== FZR1, Fizzy-related protein homolog in Homo sapiens [Q9UM11] ==

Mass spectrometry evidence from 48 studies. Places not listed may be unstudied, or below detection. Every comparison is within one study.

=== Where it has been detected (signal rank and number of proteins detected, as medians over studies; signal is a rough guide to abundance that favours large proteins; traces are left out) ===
MOLT-4 cells — #880 of 6100 (1 study)
soleus muscle — #2700 of 5800 (1 study)
OECM-1 cells — #2900 of 6700 (1 study)
mesenchymal stem cells — #3500 of 6800 (1 study)
iPSC-derived dopaminergic neurons — #4400 of 8800 (1 study)
fibroblasts (Homo sapiens with Human betaherpesvirus 5) — #4100 of 6900 (1 study)
LS180 cells — #5200 of 11000 (1 study)
HFFF2 cells (Homo sapiens with Human betaherpesvirus 5) — #4200 of 6800 (1 study)
MIA PaCa-2 cells — #4500 of 7000 (1 study)
HFFF-TERT fibroblasts (Homo sapiens with Human betaherpesvirus 5) — #4800 of 7800 (1 study)
Flp-In T-REx 293 cells — #4900 of 8300 (1 study)
A549 cells — #4900 of 7900 (1 study)
hESC-derived organoids — #4700 of 7200 (1 study)
kidney tubular epithelial cells — #5400 of 9200 (1 study)
Jurkat cells — #5300 of 7700 (1 study)
head and neck squamous cell carcinoma tumor — #6000 of 9200 (1 study)
D283 Med cells — #6300 of 9600 (1 study)
LNCaP cells — #6100 of 8800 (1 study)
1321N1 cells — #6900 of 11000 (1 study)
SK-MEL-28 cells — #7300 of 11000 (1 study)

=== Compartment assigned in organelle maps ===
nucleus — U2OS cells, NCI-H2009 cells, NCI-H727 cells, iNeurons

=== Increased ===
hypoxia (1% O2, 1 week) vs normoxia (21% O2) — human HEK293 wild-type cells — 1.7x (n=3)
MLN4924 (2 µM, 24 h) vs DMSO — human HEK293T cells — 2.5x (n=3)
MG132 vs DMSO in complete medium — human HEK293T cells — 2.5x (n=4)
MLN4924 vs DMSO in complete medium — human HEK293T cells — 2.6x (n=4)
MG132 vs DMSO in cysteine-free medium — human HEK293T cells — 4x (n=4)
MLN4924 vs DMSO in cysteine-free medium — human HEK293T cells — 2.4x (n=4)
elesclomol with CuCl2 vs vehicle (DMSO) — human HT-1080 fibrosarcoma cells — 1.7x (n=3)
8 uM Bortezomib (4 h) vs untreated, proliferative cells — human IMR90 lung fibroblasts — 1.9x (n=4)
8 uM Bortezomib (4 h) vs untreated, senescent cells — human IMR90 lung fibroblasts — 1.9x (n=4)
100 nM carfilzomib (4 h) vs DMSO — human OPM2 multiple myeloma cells — 1.3x (n=3)

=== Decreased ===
alpha variant SARS-CoV-2 (7 days) vs not infected — human Calu-3 lung adenocarcinoma cells — 1.3x (n=3)
5 µM FRB44 vs untreated — patient-derived GNS166 glioma stem cells cultured as adherent neural stem cell cultures — 1.5x (n=4)
doxycycline-induced SPG7 E409Q vs uninduced (DMSO) — human HEK cells with inducible His-tagged SPG7 — 1.8x (n=5)
acetaminophen vs DMSO vehicle — human HepG2 hepatoma cells — 1.5x (n=3)
iPSC 201B7 vs parental dermal fibroblasts — human induced pluripotent stem cells 201B7 vs human dermal fibroblasts HDF1388 in culture — 1.5x (n=3)
E14 (1 µM, 18 h) vs DMSO — human MM.1S multiple myeloma cells — 2.3x (n=4)
5 uM brequinar (24 h) vs DMSO — human PaTu-8988T pancreatic cancer cells — 1.5x (n=3)
day 18 vs day 0 of neuronal induction, 2D culture — human ReNcell neural stem cells differentiated into neurons — 1.3x (n=2)
day 18 vs day 0 of neuronal induction, 3D culture — human ReNcell neural stem cells differentiated into neurons — 1.5x (n=2)
MVA infection (12 h) vs mock-infected (12 h) — PMA-differentiated human THP-1 macrophages — 1.4x (n=2)

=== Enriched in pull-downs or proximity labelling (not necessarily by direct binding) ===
PLK1-3HA pull-down vs control pull-down — anti-HA pull-downs from human cultured cells arrested in mitosis with nocodazole and treated with BI-2536 — quantified only in PLK1-3HA (n=6)
anti-IGF2BP3 pull-down vs control IgG, DMSO vehicle — anti-IGF2BP3 or control IgG immunoprecipitates from human HCT116 cells — quantified only in IGF2BP3 DMSO (n=3)
anti-IGF2BP3 pull-down vs control IgG, tunicamycin — anti-IGF2BP3 or control IgG immunoprecipitates from human HCT116 cells — quantified only in IGF2BP3 tunicamycin (n=3)
H1.2 pull-down vs empty beads — Strep-Tactin pull-downs from human HEK293T cell lysate — quantified only in H1.2 (n=3)

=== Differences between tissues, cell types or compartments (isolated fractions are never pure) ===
nucleus vs whole cell input — human neural stem cells — 1.5x higher (n=4)

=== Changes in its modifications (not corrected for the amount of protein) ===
S120 phosphorylation (Q9UM11): 30 min anti-IgM stimulation vs unstimulated, both with DMSO solvent — human BL-2 Burkitt lymphoma cells — 1.6x lower (n=2)
S133 phosphorylation (Q9UM11): DYRK1A(WT)-SFB overexpression vs parental — human RPE-1 retinal pigment epithelial cells — 3.6x lower (n=4)
S133 phosphorylation (Q9UM11): kinase-dead DYRK1A(K188R)-SFB vs wild-type DYRK1A-SFB overexpression — human RPE-1 retinal pigment epithelial cells — 3.5x higher (n=4)
S138 phosphorylation (Q9UM11): DYRK1B-SFB overexpression (doxycycline, 36 h) vs DYRK1B control line — human RPE1 epithelial cells — 2.2x lower (n=2)
S138 phosphorylation (Q9UM11): 10 µM ALGERNON (72 h) vs untreated — human U251 glioblastoma cells — 2.2x higher (n=4)
S151 phosphorylation (Q9UM11): 30 min anti-IgM stimulation vs unstimulated, both with DMSO solvent — human BL-2 Burkitt lymphoma cells — 1.7x lower (n=2)
S151 phosphorylation (Q9UM11): 10% serum (10 min) vs untreated — human DLD-1 cells — 7.4x lower (n=4)
S151 phosphorylation (Q9UM11): okadaic acid vs untreated — human retinal pigment epithelial cells — 1.3x lower (n=3)
S151 phosphorylation (Q9UM11): DYRK1B-SFB overexpression (doxycycline, 36 h) vs DYRK1B control line — human RPE1 epithelial cells — 5.3x lower (n=2)
S151 phosphorylation (Q9UM11): DYRK1A(WT)-SFB overexpression vs parental — human RPE-1 retinal pigment epithelial cells — 3.5x lower (n=4)
S151 phosphorylation (Q9UM11): kinase-dead DYRK1A(K188R)-SFB vs wild-type DYRK1A-SFB overexpression — human RPE-1 retinal pigment epithelial cells — 3.2x higher (n=4)
S151 phosphorylation (Q9UM11): 10 µM ALGERNON (72 h) vs untreated — human U251 glioblastoma cells — 2.6x higher (n=4)
S36 phosphorylation (Q9UM11): cisplatin for 24 h vs untreated, V5-CT45 cells — human OVCAR5 ovarian cancer cells — 7.6x higher (n=4)
S40 phosphorylation (Q9UM11): DYRK1A(WT)-SFB overexpression vs parental — human RPE-1 retinal pigment epithelial cells — 3.1x lower (n=4)
S40 phosphorylation (Q9UM11): kinase-dead DYRK1A(K188R)-SFB vs wild-type DYRK1A-SFB overexpression — human RPE-1 retinal pigment epithelial cells — 3.3x higher (n=4)
T121 phosphorylation (Q9UM11): vvDD-IL2 vaccinia virus infection vs mock — human PANC-1 pancreatic carcinoma cells — 1.4x lower (n=4)
T121 phosphorylation (Q9UM11): USP7 inhibitor (4 h) vs untreated — human retinal pigment epithelial cells — 1.4x higher (n=2)
T32 phosphorylation (Q9UM11): cisplatin for 24 h vs untreated, V5 control cells — human OVCAR5 ovarian cancer cells — 3.7x higher (n=4)
T32 phosphorylation (Q9UM11): cisplatin for 24 h vs untreated, V5-CT45 cells — human OVCAR5 ovarian cancer cells — 7.1x higher (n=4)
T32 and/or S35 phosphorylation (Q9UM11): doxycycline-induced KRAS G12D vs vehicle — human iPSC-derived alveolar epithelial type 2 cells carrying doxycycline-inducible KRAS G12D — 1.6x lower (n=4)
T32 and/or S40 phosphorylation (Q9UM11): 10 µM ALGERNON (72 h) vs untreated — human U251 glioblastoma cells — 2.1x higher (n=4)